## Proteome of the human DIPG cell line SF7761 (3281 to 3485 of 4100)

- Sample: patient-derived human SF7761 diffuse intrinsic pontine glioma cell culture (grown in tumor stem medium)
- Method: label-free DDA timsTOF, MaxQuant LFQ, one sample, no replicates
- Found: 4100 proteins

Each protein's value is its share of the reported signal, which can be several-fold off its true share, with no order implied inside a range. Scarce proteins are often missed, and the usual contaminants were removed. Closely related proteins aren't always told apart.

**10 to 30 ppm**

- AARSD1
- ABRAXAS2
- AKT2
- ALG1
- ALG2
- ALG6
- ALG9
- ANKZF1
- APBB1
- ARHGAP12
- ARHGAP35
- ARID2
- ARIH1
- ARMCX2
- ARVCF
- ATRX
- B4GAT1
- BCAS2
- C2orf49
- CACUL1
- CARS2
- CAVIN1
- CCNB1
- CCNL1
- CHAF1B
- CHMP1A
- CHN1
- CLPX
- COG6
- COMMD2
- COMMD9
- CRELD2
- CST3
- DBR1
- DDX56
- DHFR
- DHRSX
- DHX29
- DHX8
- DNAJC9
- DPAGT1
- DPF3
- DSTYK
- ECHDC1
- ELMO2
- ENPP1
- EPHA2
- ERCC4
- ETFDH
- EXOC8
- EXOSC4
- FAM120B
- FHIT
- FMR1
- FN3KRP
- GBP1
- GDF15
- GGA2
- GMDS
- GNE
- GOLGA7
- GPC2
- GRK2
- HLCS
- HYPK
- IFIT2
- INPP5F
- INTS1
- ITPRID2
- KDELR2
- KHNYN
- KIF11
- KIF14
- KLC4
- KLHL7
- LAMA5
- LRRC40
- LRRC41
- LSM14A
- LZTFL1
- MAN2C1
- MAP2K6
- MAP7D1
- MAPK12
- MAPK14
- MARCKSL1
- MDN1
- MED24
- MEX3A
- MIA3
- MORF4L1
- MOSPD2
- MRPS24
- MSRA
- MTMR1
- MTMR6
- MYO1B
- NADSYN1
- NFIC
- NLGN2
- NOC2L
- NOP10
- NQO2
- ORC2
- OSBP2
- OXSM
- PACC1
- PACS1
- PAIP1
- PCBP4
- PCIF1
- PGGHG
- PHKB
- PHYH
- PHYHIPL
- PI4KA
- PIH1D1
- PLBD1
- PLXNA1
- PNPLA8
- POGLUT2
- POLG
- POLR2C
- POMT1
- POP1
- PPFIBP2
- PPP1R21
- PPP4R2
- PTCD1
- PURA
- PYCR3
- RAB22A
- RAB3A
- RABIF
- RALGAPB
- RASAL1
- RBM12B
- RBM26
- REXO2
- RIMOC1
- RNF114
- ROBO2
- RPP40
- RRP12
- SAFB2
- SALL3
- SAMD4B
- SCLY
- SCYL1
- SEPTIN8
- SETD1A
- SETD3
- SETD7
- SFXN5
- SHPK
- SKP1
- SLC27A1
- SLC36A1
- SLC41A3
- SLC4A1AP
- SLFN11/SLFN13
- SMAD4
- SNX6
- SPG7
- STAT2
- STAU2
- STX16
- STX5
- SUFU
- TAX1BP3
- TBC1D13
- TBL3
- TECPR1
- TENM3
- TLE4/TLE2/TLE1
- TMEM209
- TMEM30A
- TNRC6B
- TOR1AIP2
- TOX4
- TRIP12
- TRMT1
- TRMT5
- TRMT61A
- TRPT1
- UBE3A
- UBR3
- UBXN6
- UEVLD
- UGGT2
- UNC45A
- UQCC1
- USF1/USF2
- USP16
- USP19
- USP48
- VPS33B
- WAPL
- WDHD1
- WDR12
- WDR70
- ZEB1
- ZNF428
- ZNF462
- ZZEF1